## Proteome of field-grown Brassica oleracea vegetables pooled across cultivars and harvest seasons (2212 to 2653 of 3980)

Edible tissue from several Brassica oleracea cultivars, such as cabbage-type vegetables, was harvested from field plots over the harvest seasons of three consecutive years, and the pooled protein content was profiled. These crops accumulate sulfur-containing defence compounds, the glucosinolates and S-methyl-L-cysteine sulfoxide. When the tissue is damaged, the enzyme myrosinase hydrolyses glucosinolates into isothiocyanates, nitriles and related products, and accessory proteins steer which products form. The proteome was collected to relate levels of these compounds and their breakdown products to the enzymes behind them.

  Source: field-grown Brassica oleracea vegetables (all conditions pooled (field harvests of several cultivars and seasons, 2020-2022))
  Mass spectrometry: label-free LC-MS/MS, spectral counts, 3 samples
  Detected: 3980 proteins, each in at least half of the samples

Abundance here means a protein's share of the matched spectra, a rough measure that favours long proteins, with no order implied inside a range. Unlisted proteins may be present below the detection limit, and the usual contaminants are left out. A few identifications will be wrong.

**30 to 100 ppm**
Gene or accession,Protein name
Bo07559s010.1,
Bo1g006650.1,Cyclase family protein
Bo1g067270.1,"Polyketide synthase, enoylreductase family protein"
Bo1g078560.1,
Bo2g010060.1,ubiquitin-specific protease 22
Bo2g051200.1,plastid transcriptionally active 4
Bo2g055250.1,
Bo2g129790.1,
Bo3g001320.1,Tautomerase/MIF superfamily protein
Bo3g007050.1,Beta-adaptin-like protein
Bo3g007320.1,Uncharacterized protein
Bo3g023240.1,
Bo3g036280.1,
Bo3g045200.1,Reticulon-like protein
Bo3g053340.1,
Bo3g055140.1,
Bo3g089950.1,
Bo3g113570.1,protein-l-isoaspartate methyltransferase 1
Bo3g127570.1,
Bo3g151140.1,S-adenosylmethionine carrier 1
Bo3g168940.1,
Bo3g178270.1,ATP-dependent Clp protease proteolytic subunit
Bo4g043800.1,Uncharacterized protein
Bo4g076900.1,DNAJ heat shock N-terminal domain-containing protein
Bo4g125380.1,
Bo4g136670.1,glutamine synthase clone R1
Bo4g136800.1,
Bo4g139540.1,Pyridoxamine 5'-phosphate oxidase family protein
Bo4g166790.1,
Bo4g182150.1,
Bo5g010040.1,
Bo5g052090.1,
Bo5g079950.1,
Bo5g132380.1,O-Glycosyl hydrolases family 17 protein
Bo5g141500.1,Uncharacterized protein
Bo5g144910.1,Uncharacterized protein
Bo6g018050.1,
Bo6g087920.1,Nascent polypeptide-associated complex subunit beta
Bo6g087990.1,Eukaryotic translation initiation factor eIF2A family protein
Bo6g099650.1,60S ribosomal export protein NMD3
Bo6g121140.1,Tetratricopeptide repeat (TPR)-like superfamily protein
Bo6g125580.1,
Bo7g049890.1,Uncharacterized protein
Bo7g097360.1,Uncharacterized protein
Bo7g100730.1,
Bo7g108960.1,
Bo7g113770.1,
Bo7g114970.1,Protein arginine N-methyltransferase
Bo7g116310.1,NAD(P)-linked oxidoreductase superfamily protein
Bo8g004270.1,
Bo8g066030.1,"Single-stranded DNA-binding protein WHY1, chloroplastic"
Bo8g081230.1,
Bo8g098480.1,
Bo8g112230.1,amidase 1
Bo9g004520.1,
Bo9g012610.1,Uncharacterized protein
Bo9g032610.1,vacuolar H+-ATPase subunit E isoform 3
Bo9g035440.1,"GMP synthase (glutamine-hydrolyzing), putative / glutamine amidotransferase, putative"
Bo9g111090.1,
Bo9g119120.1,
Bo9g140950.1,Uncharacterized protein
Bo9g153850.1,ARM repeat protein interacting with ABF2
Bo9g154490.1,2-oxoglutarate (2OG) and Fe(II)-dependent oxygenase superfamily protein
Bo9g154690.1,
Bo9g169560.1,pyrimidine 2
XP_013583533.1,"oxygen-evolving enhancer protein 2, chloroplastic"
XP_013583579.1,enhancer of mRNA-decapping protein 4-like
XP_013583624.1,thaumatin-like protein
XP_013583825.1,elongation factor P isoform X1
XP_013583913.1,cytochrome b-c1 complex subunit 7-1
XP_013584003.1,ER membrane protein complex subunit 2-like
XP_013584193.1,putative phosphatidylglycerol/phosphatidylinositol transfer protein DDB_G0282179
XP_013585409.1,uncharacterized protein LOC106294402
XP_013585436.1,uncharacterized protein LOC106294428
XP_013585465.1,"protein ABCI7, chloroplastic"
XP_013585707.1,"pentatricopeptide repeat-containing protein At1g26460, mitochondrial"
XP_013585713.1,"2-Cys peroxiredoxin BAS1, chloroplastic-like"
XP_013586020.1,"ATP phosphoribosyltransferase 2, chloroplastic"
XP_013586060.1,mannosylglycoprotein endo-beta-mannosidase
XP_013586168.1,uncharacterized protein LOC106294982
XP_013586179.1,ALG-2 interacting protein X
XP_013586274.1,subtilisin-like protease SBT1.6
XP_013586460.1,"beta carbonic anhydrase 1, chloroplastic"
XP_013586473.1,probable prolyl 4-hydroxylase 3
XP_013586602.1,VHS domain-containing protein At3g16270
XP_013586665.1,protein CYPRO4
XP_013586722.1,"phospho-2-dehydro-3-deoxyheptonate aldolase 1, chloroplastic-like"
XP_013586834.1,probable protein phosphatase 2C 9
XP_013586839.1,uncharacterized protein LOC106295472
XP_013586896.1,uncharacterized protein LOC106295489
XP_013587110.1,protein SIEVE ELEMENT OCCLUSION A-like
XP_013587184.1,protein ASPARTIC PROTEASE IN GUARD CELL 1
XP_013587310.1,pre-mRNA-splicing factor ISY1 homolog
XP_013587321.1,sterol 3-beta-glucosyltransferase UGT80A2
XP_013587511.1,protein transport protein SEC13 homolog A
XP_013587758.1,"persulfide dioxygenase ETHE1 homolog, mitochondrial"
XP_013587920.1,zinc-binding alcohol dehydrogenase domain-containing protein 2-like
XP_013588189.1,quinone oxidoreductase-like protein 2 homolog
XP_013588309.1,transmembrane protein 184 homolog DDB_G0279555
XP_013588317.1,ubiquitin carboxyl-terminal hydrolase isozyme L5
XP_013588454.1,"glyceraldehyde-3-phosphate dehydrogenase GAPCP1, chloroplastic"
XP_013588521.1,protein ASPARTIC PROTEASE IN GUARD CELL 2-like
XP_013588540.1,"3-methyl-2-oxobutanoate hydroxymethyltransferase 2, mitochondrial isoform X1"
XP_013588558.1,60S ribosomal protein L6-2
XP_013589767.1,dnaJ protein ERDJ2A
XP_013589883.1,chalcone--flavonone isomerase-like
XP_013589887.1,thioredoxin H2
XP_013590042.1,40S ribosomal protein S10-2
XP_013590050.1,gibberellin-regulated protein 1
XP_013590151.1,eukaryotic translation initiation factor 3 subunit J
XP_013590544.1,uncharacterized protein LOC106298962
XP_013591458.1,alpha-L-fucosidase 3
XP_013591460.1,CCR4-NOT transcription complex subunit 1-like isoform X1
XP_013591486.1,"trifunctional UDP-glucose 4,6-dehydratase/UDP-4-keto-6-deoxy-D-glucose 3,5-epimerase/UDP-4-keto-L-rhamnose-reductase RHM1"
XP_013591513.1,"probable phosphoribosylformylglycinamidine synthase, chloroplastic/mitochondrial"
XP_013591537.1,HEAT repeat-containing protein 5B isoform X1
XP_013591544.1,xanthoxin dehydrogenase isoform X2
XP_013591545.1,"ADP,ATP carrier protein 1, chloroplastic"
XP_013591693.1,hypersensitive-induced response protein 2
XP_013591769.1,uncharacterized protein LOC106300216
XP_013591853.1,exocyst complex component SEC5A
XP_013591940.1,lysophospholipid acyltransferase LPEAT1-like isoform X1
XP_013591994.1,protein YIF1B-A-like
XP_013592042.1,beta-galactosidase 5
XP_013592078.1,vacuolar-sorting receptor 1-like
XP_013592185.1,"mannosyl-oligosaccharide 1,2-alpha-mannosidase MNS1"
XP_013592343.1,probable N-succinyldiaminopimelate aminotransferase DapC
XP_013592466.1,exocyst complex component SEC6
XP_013592568.1,coiled-coil domain-containing protein 124
XP_013592628.1,nucleolin 1
XP_013592829.1,SNF1-related protein kinase regulatory subunit gamma-1-like
XP_013592878.1,caffeic acid 3-O-methyltransferase-like
XP_013593011.1,"pyruvate dehydrogenase E1 component subunit alpha-2, mitochondrial"
XP_013593040.1,"ornithine aminotransferase, mitochondrial"
XP_013593105.1,succinyl-CoA ligase
XP_013593584.1,protein SPIRAL1-like
XP_013593595.1,nascent polypeptide-associated complex subunit alpha-like protein 4
XP_013593693.1,probable carboxylesterase 7
XP_013593732.1,"ATP synthase subunit delta', mitochondrial"
XP_013593743.1,"clp protease-related protein At4g12060, chloroplastic-like"
XP_013594014.1,signal recognition particle receptor subunit beta
XP_013594041.1,NADH dehydrogenase [ubiquinone] 1 beta subcomplex subunit 7-like
XP_013595112.1,uncharacterized protein LOC106303373
XP_013595209.1,"photosystem II stability/assembly factor HCF136, chloroplastic"
XP_013595452.1,NADH dehydrogenase [ubiquinone] 1 beta subcomplex subunit 9
XP_013595490.1,plant UBX domain-containing protein 1 isoform X1
XP_013595543.1,translocon-associated protein subunit alpha
XP_013595553.1,14 kDa zinc-binding protein
XP_013595742.1,AP-4 complex subunit sigma
XP_013595925.1,nucleolar and coiled-body phosphoprotein 1
XP_013596056.1,40S ribosomal protein S30
XP_013596805.1,early nodulin-like protein 3
XP_013597205.1,proton pump-interactor 1-like
XP_013597528.1,protein SUPPRESSOR OF GENE SILENCING 3
XP_013597561.1,ABC transporter B family member 19
XP_013597582.1,probable methyltransferase PMT1
XP_013597611.1,uncharacterized protein LOC106305777
XP_013597667.1,uncharacterized protein LOC106305817
XP_013597674.1,"tryptophan synthase beta chain 2, chloroplastic"
XP_013597695.1,"chlorophyll a-b binding protein 5, chloroplastic-like"
XP_013597716.1,ras-related protein RABD2b-like isoform X1
XP_013597743.1,CLIP-associated protein
XP_013597811.1,sister chromatid cohesion protein PDS5 homolog B-like
XP_013597841.1,"ATPase 1, plasma membrane-type"
XP_013597856.1,serine/threonine protein phosphatase 2A regulatory subunit B''beta
XP_013598036.1,probable serine protease EDA2
XP_013598098.1,ADP-ribosylation factor-like protein 8A
XP_013598221.1,kynurenine formamidase
XP_013598251.1,"beta-amylase 1, chloroplastic"
XP_013598254.1,ATP-dependent 6-phosphofructokinase 1 isoform X1
XP_013598360.1,protein FAM91A1 isoform X1
XP_013598371.1,riboflavin synthase
XP_013598441.1,"glycine--tRNA ligase 1, mitochondrial-like"
XP_013598481.1,beta-adaptin-like protein C
XP_013598654.1,NADPH--cytochrome P450 reductase 1
XP_013598669.1,eukaryotic translation initiation factor 3 subunit D-like
XP_013598704.1,UDP-glucuronate 4-epimerase 6-like
XP_013598717.1,cysteine-rich receptor-like protein kinase 10
XP_013598746.1,vam6/Vps39-like protein
XP_013598754.1,cinnamyl alcohol dehydrogenase 5
XP_013598862.1,cysteine proteinase inhibitor 5
XP_013599066.1,"gamma carbonic anhydrase 3, mitochondrial"
XP_013599326.1,PI-PLC X domain-containing protein At5g67130
XP_013599502.1,conserved oligomeric Golgi complex subunit 3-like
XP_013599687.1,UDP-sugar pyrophosphorylase
XP_013599741.1,1-acyl-sn-glycerol-3-phosphate acyltransferase 2
XP_013599782.1,probable phosphomevalonate kinase
XP_013599941.1,AP-4 complex subunit mu-like
XP_013600147.1,"glyceraldehyde-3-phosphate dehydrogenase, cytosolic-like"
XP_013600327.1,"50S ribosomal protein L21, chloroplastic"
XP_013600329.1,"succinate dehydrogenase subunit 6, mitochondrial-like"
XP_013600717.1,dnaJ protein ERDJ2B
XP_013600919.1,small nuclear ribonucleoprotein-associated proteins B and B'
XP_013601043.1,protein mago nashi homolog
XP_013601184.1,src substrate cortactin
XP_013601224.1,alpha-L-fucosidase 2
XP_013601986.1,14 kDa zinc-binding protein
XP_013602024.1,spermidine synthase 1-like
XP_013602185.1,1-aminocyclopropane-1-carboxylate oxidase 3-like
XP_013602313.1,short-chain dehydrogenase reductase 3a isoform X1
XP_013602332.1,uncharacterized protein LOC106309753
XP_013602454.1,uncharacterized protein LOC106309857
XP_013603067.1,cinnamyl alcohol dehydrogenase 2
XP_013603450.1,1-aminocyclopropane-1-carboxylate oxidase homolog 3-like
XP_013603451.1,1-aminocyclopropane-1-carboxylate oxidase homolog 3-like
XP_013603841.1,60S ribosomal protein L31-3-like isoform X1
XP_013603994.1,pentatricopeptide repeat-containing protein At3g49240-like
XP_013604198.1,methylenetetrahydrofolate reductase 1
XP_013604256.1,uncharacterized protein At4g06744
XP_013604308.1,"putative WEB family protein At1g65010, chloroplastic isoform X1"
XP_013604419.1,"methylcrotonoyl-CoA carboxylase subunit alpha, mitochondrial isoform X2"
XP_013604561.1,"protein THYLAKOID FORMATION 1, chloroplastic"
XP_013604632.1,"glucan endo-1,3-beta-glucosidase-like isoform X1"
XP_013604647.1,translation initiation factor IF-2
XP_013604887.1,"methionine aminopeptidase 1B, chloroplastic"
XP_013604890.1,serine/threonine-protein phosphatase 6 regulatory subunit 3-like
XP_013604916.1,"glyceraldehyde-3-phosphate dehydrogenase, cytosolic-like"
XP_013604995.1,uncharacterized protein At3g49720
XP_013605012.1,probable inactive purple acid phosphatase 2
XP_013605053.1,histone H2B.8
XP_013605224.1,
XP_013605307.1,4-coumarate--CoA ligase-like 5 isoform X3
XP_013605414.1,ribonuclease 1
XP_013605425.1,serine/arginine-rich splicing factor RS40 isoform X1
XP_013605465.1,DEAD-box ATP-dependent RNA helicase 11-like
XP_013605528.1,probable polygalacturonase isoform X1
XP_013605652.1,"triose phosphate/phosphate translocator, non-green plastid, chloroplastic"
XP_013605940.1,serine/threonine-protein kinase SRK2A-like
XP_013605985.1,UPF0061 protein azo1574-like
XP_013606168.1,"probable phospholipid hydroperoxide glutathione peroxidase 6, mitochondrial"
XP_013606202.1,pyrroline-5-carboxylate reductase
XP_013606324.1,"chlorophyll a-b binding protein 8, chloroplastic-like"
XP_013606397.1,dnaJ protein P58IPK homolog
XP_013606492.1,"phosphoserine aminotransferase 2, chloroplastic"
XP_013606554.1,mitochondrial carnitine/acylcarnitine carrier-like protein
XP_013606578.1,VAMP-like protein YKT61
XP_013606664.1,small ubiquitin-related modifier 1-like
XP_013606887.1,pyruvate decarboxylase 1-like
XP_013607077.1,uncharacterized protein LOC106313724
XP_013608451.1,"phosphatidylinositol 3,4,5-trisphosphate 3-phosphatase and dual-specificity protein phosphatase PTEN-like"
XP_013608627.1,spermatogenesis-associated protein 20
XP_013608632.1,"cytochrome b6-f complex iron-sulfur subunit, chloroplastic"
XP_013608663.1,non-functional NADPH-dependent codeinone reductase 2-like
XP_013608715.1,"clp protease-related protein At4g12060, chloroplastic"
XP_013608763.1,universal stress protein A-like protein
XP_013608886.1,PLASMODESMATA CALLOSE-BINDING PROTEIN 2
XP_013609094.1,uncharacterized protein LOC106315814
XP_013609095.1,"5-formyltetrahydrofolate cyclo-ligase, mitochondrial-like"
XP_013609181.1,40S ribosomal protein S19-3-like
XP_013609287.1,peroxidase A2
XP_013609603.1,uncharacterized protein LOC106316273
XP_013610261.1,probable leucine-rich repeat receptor-like serine/threonine-protein kinase At3g14840
XP_013610420.1,peroxisomal (S)-2-hydroxy-acid oxidase GLO1 isoform X1
XP_013610644.1,peroxisomal (S)-2-hydroxy-acid oxidase GLO4
XP_013610746.1,uncharacterized protein LOC106317482 isoform X1
XP_013610997.1,"argininosuccinate lyase, chloroplastic"
XP_013611058.1,uncharacterized protein LOC106317827
XP_013611167.1,tryptophan synthase alpha chain
XP_013611211.1,plastidic glucose transporter 4 isoform X1
XP_013611283.1,"phosphoglycerate kinase 1, chloroplastic-like"
XP_013611328.1,probable aldo-keto reductase 4
XP_013611344.1,protein STABILIZED1
XP_013611374.1,uncharacterized protein LOC106318071
XP_013611458.1,uncharacterized protein LOC106318140 isoform X1
XP_013611588.1,"2-oxoglutarate dehydrogenase, mitochondrial-like"
XP_013611647.1,exocyst complex component EXO70A1-like
XP_013611677.1,LRR receptor-like serine/threonine-protein kinase FLS2
XP_013611750.1,cryptochrome-1
XP_013611953.1,phospholipid:diacylglycerol acyltransferase 1-like
XP_013612018.1,NADP-dependent alkenal double bond reductase P2
XP_013612058.1,"pyruvate kinase, cytosolic isozyme"
XP_013612130.1,dipeptidyl peptidase 9
XP_013612143.1,"1,4-alpha-glucan-branching enzyme 2-2, chloroplastic/amyloplastic isoform X1"
XP_013612148.1,uncharacterized protein LOC106318634
XP_013612467.1,sorting nexin 2A
XP_013612729.1,protein VAC14 homolog
XP_013612762.1,STS14 protein
XP_013612834.1,uncharacterized protein At1g04910-like
XP_013612846.1,ultraviolet-B receptor UVR8
XP_013613119.1,"glucose-1-phosphate adenylyltransferase large subunit 1, chloroplastic"
XP_013613313.1,plant UBX domain-containing protein 8
XP_013613324.1,beta-D-xylosidase 4
XP_013613430.1,aquaporin TIP1-2
XP_013613502.1,protein YIPF6 homolog
XP_013613518.1,vesicle transport v-SNARE 11-like
XP_013613826.1,probable calcium-binding protein CML13
XP_013614065.1,bark storage protein A-like isoform X1
XP_013614074.1,"outer envelope pore protein 24B, chloroplastic"
XP_013614106.1,nicalin-1-like
XP_013614303.1,nuclear export mediator factor Nemf
XP_013614305.1,"pyridoxine/pyridoxamine 5'-phosphate oxidase 1, chloroplastic"
XP_013614368.1,uncharacterized protein LOC106320532
XP_013614528.1,protein CDI
XP_013614706.1,uncharacterized protein LOC106320906 isoform X1
XP_013616112.1,glutaredoxin-C4-like
XP_013616206.1,cycloartenol-C-24-methyltransferase-like
XP_013616350.1,probable carboxylesterase 120
XP_013616373.1,"50S ribosomal protein L24, chloroplastic-like"
XP_013616589.1,protein farnesyltransferase/geranylgeranyltransferase type-1 subunit alpha
XP_013618027.1,uncharacterized protein LOC106324628
XP_013618206.1,PLASMODESMATA CALLOSE-BINDING PROTEIN 1-like
XP_013618348.1,"CBS domain-containing protein CBSX3, mitochondrial"
XP_013618361.1,H/ACA ribonucleoprotein complex subunit 2-like protein
XP_013618506.1,microsomal glutathione S-transferase 3
XP_013618711.1,peroxidase 67-like
XP_013618742.1,SUMO-activating enzyme subunit 1A
XP_013619170.1,ACT domain-containing protein ACR12-like
XP_013620142.1,cellulose synthase A catalytic subunit 3
XP_013620146.1,transmembrane 9 superfamily member 8
XP_013620271.1,"malate dehydrogenase 2, glyoxysomal"
XP_013620375.1,pyrophosphate-energized membrane proton pump 2-like
XP_013620437.1,myosin-17 isoform X1
XP_013620455.1,"ferredoxin-thioredoxin reductase, variable chain"
XP_013620461.1,alpha-mannosidase 2 isoform X1
XP_013620676.1,"lipoxygenase 2, chloroplastic-like"
XP_013620698.1,conserved oligomeric Golgi complex subunit 8-like
XP_013620914.1,trafficking protein particle complex II-specific subunit 130 homolog
XP_013621019.1,"allene oxide synthase, chloroplastic"
XP_013621134.1,COP9 signalosome complex subunit 3-like
XP_013621150.1,uncharacterized protein LOC106327534
XP_013621282.1,"lon protease homolog 1, mitochondrial"
XP_013621319.1,uncharacterized protein LOC106327647
XP_013621427.1,protein ASPARTIC PROTEASE IN GUARD CELL 2
XP_013621636.1,glutamine synthetase cytosolic isozyme 1-2
XP_013621644.1,coatomer subunit delta-like
XP_013621679.1,dolichyl-diphosphooligosaccharide--protein glycosyltransferase subunit 1B
XP_013621689.1,BAHD acyltransferase DCR
XP_013621700.1,"isoamylase 3, chloroplastic isoform X1"
XP_013621833.1,"anthranilate synthase alpha subunit 2, chloroplastic isoform X1"
XP_013621877.1,asparagine synthetase [glutamine-hydrolyzing] 3
XP_013622017.1,"6,7-dimethyl-8-ribityllumazine synthase, chloroplastic-like"
XP_013622201.1,serine carboxypeptidase-like 35
XP_013622225.1,galactokinase-like
XP_013622245.1,"bifunctional monothiol glutaredoxin-S16, chloroplastic"
XP_013622388.1,"protein SLOW GREEN 1, chloroplastic"
XP_013622485.1,eukaryotic translation initiation factor 3 subunit M-like
XP_013622735.1,cyclase-associated protein 1-like
XP_013623029.1,peroxidase 21
XP_013623056.1,cold shock protein 2-like
XP_013623099.1,DNA damage-inducible protein 1-like isoform X3
XP_013623133.1,vacuolar protein sorting-associated protein 29
XP_013623153.1,uncharacterized protein OsI_027940-like isoform X1
XP_013623329.1,iron-sulfur cluster assembly protein 1-like
XP_013623339.1,uncharacterized protein LOC106329258
XP_013623404.1,probable desiccation-related protein LEA14
XP_013623498.1,protein DJ-1 homolog A-like
XP_013624051.1,"bifunctional 3-dehydroquinate dehydratase/shikimate dehydrogenase, chloroplastic"
XP_013624872.1,LOW QUALITY PROTEIN: U5 small nuclear ribonucleoprotein 200 kDa helicase-like
XP_013625207.1,universal stress protein A-like protein
XP_013625333.1,uncharacterized protein LOC106331503
XP_013625456.1,pathogenesis-related protein 1-like
XP_013625547.1,17.4 kDa class III heat shock protein-like
XP_013625565.1,uncharacterized protein LOC106331711
XP_013625667.1,uclacyanin-2-like
XP_013625905.1,uncharacterized protein LOC106332003
XP_013625943.1,nuclear transport factor 2-like
XP_013626086.1,22.0 kDa heat shock protein
XP_013626106.1,NADH dehydrogenase [ubiquinone] 1 alpha subcomplex subunit 8-B
XP_013626227.1,mitochondrial import inner membrane translocase subunit TIM8
XP_013628115.1,E3 ubiquitin-protein ligase UPL3
XP_013628135.1,12-oxophytodienoate reductase 3
XP_013628286.1,probable leucine-rich repeat receptor-like protein kinase At5g49770 isoform X2
XP_013628373.1,tubulin alpha-2 chain
XP_013628378.1,protein CLP1 homolog
XP_013628405.1,probable LRR receptor-like serine/threonine-protein kinase At4g20940
XP_013628428.1,ABC transporter B family member 1
XP_013628514.1,phosphoglycerate mutase-like protein 1
XP_013628664.1,coatomer subunit beta-1-like
XP_013628815.1,importin-5-like isoform X1
XP_013628857.1,probable aquaporin PIP2-6
XP_013628952.1,cytosolic endo-beta-N-acetylglucosaminidase 1
XP_013629220.1,"acetyl-coenzyme A carboxylase carboxyl transferase subunit alpha, chloroplastic"
XP_013629246.1,uncharacterized protein LOC106335307
XP_013629403.1,beta-ureidopropionase
XP_013629490.1,calcium-dependent protein kinase 9
XP_013629667.1,glycine-rich RNA-binding protein RZ1C isoform X1
XP_013629752.1,nuclear cap-binding protein subunit 1
XP_013629795.1,serine/threonine-protein phosphatase BSL1
XP_013629852.1,"30S ribosomal protein S13, chloroplastic"
XP_013629957.1,"photosystem I reaction center subunit N, chloroplastic isoform X2"
XP_013629992.1,hypersensitive-induced response protein 4
XP_013630026.1,xylulose kinase
XP_013630067.1,probable prefoldin subunit 2
XP_013630294.1,cysteine proteinase RD19a-like
XP_013630314.1,"probable DNA gyrase subunit A, chloroplastic/mitochondrial isoform X1"
XP_013630434.1,protein SUPPRESSOR OF K(+) TRANSPORT GROWTH DEFECT 1
XP_013630628.1,peptidyl-prolyl cis-trans isomerase CYP20-1-like
XP_013630648.1,vesicle-associated protein 1-2
XP_013630681.1,UDP-glycosyltransferase 79B6
XP_013630892.1,non-specific lipid-transfer protein D
XP_013631116.1,pre-mRNA-processing factor 19 homolog 2
XP_013631138.1,"protein FATTY ACID EXPORT 3, chloroplastic"
XP_013631168.1,ubiquitin receptor RAD23d
XP_013631280.1,beta-glucosidase 15
XP_013631294.1,UDP-glycosyltransferase 73C1
XP_013631420.1,exonuclease 3'-5' domain-containing protein 1
XP_013631423.1,remorin-like
XP_013631475.1,"RNA-binding protein CP29B, chloroplastic"
XP_013631641.1,tryptophan synthase beta chain 2-like
XP_013631721.1,secretory carrier-associated membrane protein 3
XP_013631853.1,uncharacterized protein At4g28440-like
XP_013631882.1,"ATP synthase subunit d, mitochondrial-like"
XP_013631908.1,bifunctional aspartate aminotransferase and glutamate/aspartate-prephenate aminotransferase
XP_013631963.1,glucose-induced degradation protein 8 homolog
XP_013632155.1,"ferredoxin-thioredoxin reductase catalytic chain, chloroplastic"
XP_013632221.1,cytochrome P450 81D1-like
XP_013633231.1,"thioredoxin F-type, chloroplastic"
XP_013633509.1,40S ribosomal protein S3-2-like
XP_013633555.1,uncharacterized protein LOC106339310
XP_013633568.1,"probable ATP synthase 24 kDa subunit, mitochondrial"
XP_013633579.1,probable glutathione peroxidase 2
XP_013633612.1,splicing factor 3A subunit 2
XP_013633716.1,probable signal peptidase complex subunit 2
XP_013633784.1,uncharacterized protein LOC106339505
XP_013633899.1,uncharacterized protein LOC106339602
XP_013633967.1,peptidyl-prolyl cis-trans isomerase CYP18-2
XP_013633991.1,palmitoyltransferase AKR1 isoform X2
XP_013634045.1,putative lipid-transfer protein DIR1
XP_013634104.1,protein LIGHT-DEPENDENT SHORT HYPOCOTYLS 10-like
XP_013634372.1,replication protein A 32 kDa subunit A
XP_013635618.1,"4-hydroxy-tetrahydrodipicolinate synthase 1, chloroplastic"
XP_013635984.1,callose synthase 10
XP_013636172.1,protein transport protein SEC31 homolog B isoform X1
XP_013636444.1,"ATP-dependent zinc metalloprotease FTSH 3, mitochondrial-like"
XP_013636502.1,LOW QUALITY PROTEIN: probable methyltransferase PMT25
XP_013636612.1,ubiquitin-conjugating enzyme E2 4
XP_013636713.1,THO complex subunit 4D
XP_013637074.1,mitogen-activated protein kinase 6
XP_013637080.1,uncharacterized protein At1g03900 isoform X1
XP_013637110.1,probable ADP-ribosylation factor GTPase-activating protein AGD14 isoform X1
XP_013637280.1,"chlorophyll a-b binding protein CP29.3, chloroplastic"
XP_013637336.1,"cysteine--tRNA ligase 2, cytoplasmic"
XP_013637388.1,"acyl-coenzyme A oxidase 4, peroxisomal"
XP_013637579.1,protein SUPPRESSOR OF K(+) TRANSPORT GROWTH DEFECT 1-like
XP_013637673.1,dihomomethionine N-hydroxylase-like
XP_013637914.1,"phosphoribosylamine--glycine ligase, chloroplastic"
XP_013638081.1,phosphoethanolamine N-methyltransferase 1
XP_013638243.1,glutathione S-transferase U13-like
XP_013638306.1,"30S ribosomal protein S10, chloroplastic-like"
XP_013638725.1,"nifU-like protein 4, mitochondrial isoform X1"
YP_004927444.1,nad5 (mitochondrion)
YP_004927490.1,nad2 (mitochondrion)